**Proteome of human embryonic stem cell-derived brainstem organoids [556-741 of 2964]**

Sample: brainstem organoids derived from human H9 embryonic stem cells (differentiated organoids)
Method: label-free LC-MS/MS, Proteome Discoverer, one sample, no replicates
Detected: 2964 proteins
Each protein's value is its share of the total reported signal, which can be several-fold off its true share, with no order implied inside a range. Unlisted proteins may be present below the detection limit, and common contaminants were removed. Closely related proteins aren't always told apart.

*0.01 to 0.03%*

| gene | protein id |
| --- | --- |
| ACADM | P11310 |
| ACTN1 | P12814 |
| ACTR3 | P61158 |
| ADAR | P55265 |
| ADD1 | P35611 |
| AIFM1 | O95831 |
| AK2 | P54819 |
| ALDH2 | P05091 |
| AP2B1 | P63010 |
| API5 | Q9BZZ5 |
| APOE | P02649 |
| ARCN1 | P48444 |
| ARF3 | P61204 |
| ARL3 | P36405 |
| ATP5ME | P56385 |
| ATP5MG | O75964 |
| ATP5PB | P24539 |
| BDH2 | Q9BUT1 |
| BSG | P35613 |
| BTF3L4 | Q96K17 |
| BUB3 | O43684 |
| CAD | P27708 |
| CALU | O43852 |
| CARM1 | Q86X55 |
| CBX3 | Q13185 |
| CDC42 | P60953 |
| CDC5L | Q99459 |
| CKAP5 | Q14008 |
| CLIC4 | Q9Y696 |
| COPS4 | Q9BT78 |
| COTL1 | Q14019 |
| COX4I1 | P13073 |
| CPVL | Q9H3G5 |
| CSNK2A1 | P68400 |
| CSNK2B | P67870 |
| CTNNA1 | P35221 |
| CTNNB1 | P35222 |
| CTNND1 | O60716 |
| CTPS1 | P17812 |
| DDX21 | Q9NR30 |
| DECR1 | Q16698 |
| DKC1 | O60832 |
| DLST | P36957 |
| ECHS1 | P30084 |
| ECI1 | P42126 |
| EIF3B | P55884 |
| EIF3CL | B5ME19 |
| EIF3D | O15371 |
| EIF3F | O00303 |
| EIF4A2 | Q14240 |
| EIF4B | P23588 |
| EIF4G1 | Q04637 |
| EIF6 | P56537 |
| ELOB | Q15370 |
| ELOC | Q15369 |
| ERP44 | Q9BS26 |
| ETFA | P13804 |
| ETFB | P38117 |
| EWSR1 | Q01844 |
| FABP5 | Q01469 |
| FAM98B | Q52LJ0 |
| FARSB | Q9NSD9 |
| FAU | P62861 |
| FGFBP3 | Q8TAT2 |
| FKBP1A | P62942 |
| FXR1 | P51114 |
| G3BP2 | Q9UN86 |
| GAA | P10253 |
| GLOD4 | Q9HC38 |
| GNB2 | P62879 |
| GRHPR | Q9UBQ7 |
| H2AC21 | Q8IUE6 |
| HADHB | P55084 |
| HCFC1 | P51610 |
| HDAC2 | Q92769 |
| HDGF | P51858 |
| HDLBP | Q00341 |
| HMGA2 | P52926 |
| HUWE1 | Q7Z6Z7 |
| IARS1 | P41252 |
| ITGB1 | P05556 |
| JPT2 | Q9H910 |
| KDM1A | O60341 |
| LARS1 | Q9P2J5 |
| LIN28A | Q9H9Z2 |
| LSM3 | P62310 |
| LSM6 | P62312 |
| LTA4H | P09960 |
| LUC7L2 | Q9Y383 |
| MAPK1 | P28482 |
| MARCKS | P29966 |
| MARS1 | P56192 |
| MCM2 | P49736 |
| MCM6 | Q14566 |
| MDK | P21741 |
| MSH6 | P52701 |
| NNT | Q13423 |
| NOP58 | Q9Y2X3 |
| NOVA2 | Q9UNW9 |
| NSF | P46459 |
| NSFL1C | Q9UNZ2 |
| NUDT21 | O43809 |
| NUDT5 | Q9UKK9 |
| NUP210 | Q8TEM1 |
| OLA1 | Q9NTK5 |
| OTUB1 | Q96FW1 |
| P4HA1 | P13674 |
| PDHA1 | P08559 |
| PDHB | P11177 |
| PFKP | Q01813 |
| PLIN3 | O60664 |
| POR | P16435 |
| PPA1 | Q15181 |
| PPP1CA | P62136 |
| PPP1CB | P62140 |
| PRDX5 | P30044 |
| PSMA4 | P25789 |
| PSMD13 | Q9UNM6 |
| PSMD14 | O00487 |
| PSMD6 | Q15008 |
| PTGES3 | Q15185 |
| PTMS | P20962 |
| PYGB | P11216 |
| QARS1 | P47897 |
| RAB2A | P61019 |
| RAB5C | P51148 |
| RARS1 | P54136 |
| RBM12 | Q9NTZ6 |
| RBM39 | Q14498 |
| RBM4 | Q9BWF3 |
| RNH1 | P13489 |
| RNPS1 | Q15287 |
| RPA1 | P27694 |
| RPL39 | P62891 |
| RPL9 | P32969 |
| RPS15 | P62841 |
| RPS28 | P62857 |
| RRM1 | P23921 |
| RSL1D1 | O76021 |
| SAE1 | Q9UBE0 |
| SAP18 | O00422 |
| SARS1 | P49591 |
| SCP2 | P22307 |
| SCRN1 | Q12765 |
| SF1 | Q15637 |
| SGTA | O43765 |
| SLC3A2 | P08195 |
| SMARCA4 | P51532 |
| SMU1 | Q2TAY7 |
| SNRPA1 | P09661 |
| SNRPE | P62304 |
| SNRPF | P62306 |
| SNX2 | O60749 |
| SON | P18583 |
| SRRT | Q9BXP5 |
| SRSF9 | Q13242 |
| SSBP1 | Q04837 |
| SSRP1 | Q08945 |
| SUB1 | P53999 |
| SUMO1 | P63165 |
| TAGLN2 | P37802 |
| TARS1 | P26639 |
| TBCB | Q99426 |
| TCEA1 | P23193 |
| TNPO1 | Q92973 |
| TOMM70 | O94826 |
| TOP2B | Q02880 |
| TPBG | Q13641 |
| TPP1 | O14773 |
| TUBA1C | Q9BQE3 |
| TXN | P10599 |
| TXNL1 | O43396 |
| TXNRD1 | Q16881 |
| U2AF2 | P26368 |
| UBE2I | P63279 |
| UBE2N | P61088 |
| UBE2V1 | Q13404 |
| UGDH | O60701 |
| UGP2 | Q16851 |
| UPF1 | Q92900 |
| USO1 | O60763 |
| USP5 | P45974 |
| VPS35 | Q96QK1 |
| XPO1 | O14980 |
| YARS1 | P54577 |
| YWHAH | Q04917 |